# GDA1 – Guanosine-diphosphatase, Saccharomyces cerevisiae

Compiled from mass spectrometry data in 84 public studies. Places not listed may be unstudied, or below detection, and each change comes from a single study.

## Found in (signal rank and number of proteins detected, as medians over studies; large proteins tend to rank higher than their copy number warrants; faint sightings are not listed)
• cultured cells — #890 of 3200 (71 studies, middle half 770 to 1300)
• colonies — #1100 of 2500 (1 study)

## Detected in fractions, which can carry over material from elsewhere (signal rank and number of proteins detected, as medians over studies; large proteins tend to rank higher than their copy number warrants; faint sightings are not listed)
• cultured cells, carbonate-washed membranes — #71 of 2900 (1 study)
• cultured cells, 12,000 g pellet — #190 of 3600 (1 study)
• cultured cells, 24,000 g pellet — #190 of 3400 (1 study)
• cultured cells, vacuolar membrane — #170 of 2600 (1 study)
• cultured cells, crude membranes — #280 of 3500 (1 study)
• cultured cells, ER membranes, Elo3 immunoisolation — #240 of 2100 (1 study)
• cultured cells, 78,000 g pellet — #320 of 2800 (1 study)
• cultured cells, insoluble fraction — #390 of 3000 (2 studies, 250 to 530)
• cultured cells, vacuoles — #330 of 2000 (2 studies, 190 to 470)
• cultured cells, 6,000 g pellet — #500 of 4000 (1 study)
• cultured cells, ER membranes, Rtn1 immunoisolation — #390 of 1600 (1 study)
• cultured cells, 1,000 g pellet — #680 of 3900 (1 study)
• cultured cells, mitochondria — #650 of 3000 (1 study)
• cultured cells, 3,000 g pellet — #780 of 3900 (1 study)
• cultured cells, nucleus — #840 of 3400 (1 study)

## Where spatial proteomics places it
• Golgi apparatus — yeast cells
• golgi apparatus — yeast cells

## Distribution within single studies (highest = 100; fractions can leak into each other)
• fractions of cultured cells: carbonate-washed membranes 100, ER membranes, Rtn1 immunoisolation 56, crude membranes 42, whole 14
• fractions of cultured cells: 24,000 g pellet 100, 12,000 g pellet 94, 78,000 g pellet 42, 6,000 g pellet 41, down to cytosol 4

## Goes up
• sucrose gradient fractions of formaldehyde-crosslinked cytoplasmic extracts from Saccharomyces cerevisiae BY4741 cells | 0.45 mM H2O2 (15 min) vs untreated, monosome fraction | 2.5× (n=4)
• sucrose gradient fractions of formaldehyde-crosslinked cytoplasmic extracts from Saccharomyces cerevisiae BY4741 cells | 10 mM 3-AT (15 min) vs untreated, monosome fraction | 2.2× (n=4)
• Saccharomyces cerevisiae cells | 2 h recovery vs YPE growth, wild type | 1.9× (n=3)

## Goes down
• wild-type Saccharomyces cerevisiae cells grown in SCD medium | tunicamycin (4 h) vs untreated | 1.6× (n=4)
• glucose-limited chemostat cultures of Saccharomyces cerevisiae CEN.PK113-7D | two-compartment scale-down system with glucose gradients vs single well-mixed chemostat | 1.6× (n=18)
• Saccharomyces cerevisiae cells | 42 °C for 60 min vs 25 °C, Hsf1-depleted Msn2/4-deleted cells | 2.7× (n=3)
• Saccharomyces cerevisiae cells | 37 °C for 60 min vs 25 °C, Hsf1-depleted Msn2/4-deleted cells | 2.2× (n=3)
• clarified lysate of Saccharomyces cerevisiae BY4742 cells from log-phase culture | desiccated and rehydrated soluble fraction vs total lysate | 2.5× (n=3)
• whole-cell homogenate of Saccharomyces cerevisiae (strain SSY122) cells grown in SCD medium | 8 mM DTT (2 h) vs untreated | 1.7× (n=3)
• Saccharomyces cerevisiae cells | ethanol vs glucose as carbon source, wild type | 1.8× (n=4)
• haploid Saccharomyces cerevisiae cells grown in SCD medium | prior heat shock vs no heat shock, 1 h glucose starvation | 1.5× (n=4)
• haploid Saccharomyces cerevisiae cells grown in SCD medium | prior heat shock vs no heat shock, 1 h glucose starvation with antimycin A | 1.7× (n=4)
• mitochondria isolated from Saccharomyces cerevisiae YPH499 cells | 37 °C vs 23 °C in wild type | 1.6× (n=4)

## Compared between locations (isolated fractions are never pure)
• Saccharomyces cerevisiae cells expressing Elo3 bait grown in SCD complete medium | Elo3-isolated ER membranes vs whole cell lysate | 14× higher (n=3)
• Saccharomyces cerevisiae cells expressing Rtn1 bait grown in SCD complete medium | Rtn1-isolated ER membranes vs whole cell lysate | 14× higher (n=3)